**PLA1A (Phospholipase A1 member A) in Homo sapiens [Q53H76]**

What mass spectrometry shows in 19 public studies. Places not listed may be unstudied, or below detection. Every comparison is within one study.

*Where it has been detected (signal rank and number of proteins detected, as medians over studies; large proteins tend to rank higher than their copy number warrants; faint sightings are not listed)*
  semen; no. 92 of 720 (1 study)
  sperm; no. 1400 of 4500 (6 studies, 300 to 1800)
  seminal vesicle; no. 1300 of 1800 (1 study)
  TT cells; no. 5100 of 8100 (1 study)
  SK-MEL-28 cells; no. 6700 of 11000 (1 study)

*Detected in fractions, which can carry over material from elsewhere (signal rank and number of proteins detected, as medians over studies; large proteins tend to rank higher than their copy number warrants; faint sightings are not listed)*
  seminal plasma, extracellular vesicles; no. 210 of 720 (1 study)
  cerebrospinal fluid, extracellular vesicles; no. 300 of 1300 (1 study)

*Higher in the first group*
  human stem cell-derived lung alveolar type II epithelial cells | nsp15 H235A EndoU mutant vs wild-type SARS-CoV-2 (72 h) | quantified only in H235A 72h (n=3)
  human stem cell-derived lung alveolar type II epithelial cells | nsp15 K290A EndoU mutant vs wild-type SARS-CoV-2 (72 h) | quantified only in K290A 72h (n=3)
  high-abundance-protein-depleted serum from adult humans | COVID-19 patients vs healthy controls | 1.6x (n=7)
  concentrated conditioned medium of human bone marrow-derived multipotent stromal cells cultured in serum-free medium | CHIR99021 plus IFN-gamma vs untreated | 2.4x (n=4)
  cultured human brain endothelial cells | interferon gamma vs untreated | 7.4x (n=3)

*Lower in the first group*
  early-stage non-small cell lung cancer tumours | squamous cell carcinoma vs adenocarcinoma | 1.4x (n=32)
  early-stage non-small cell lung cancer tumours | large cell carcinoma vs adenocarcinoma | 1.5x (n=22)
  human OMM2.5 uveal melanoma cells expressing Cas9 with a doxycycline-inducible CDS2 sgRNA | doxycycline-induced CDS2 knockout vs DMSO vehicle | 2.4x (n=3)
  human VCaP prostate cancer cells after 2 days in hormone-deprived medium | 1 nM R1881 for 28 h vs DMSO | 3.3x (n=3)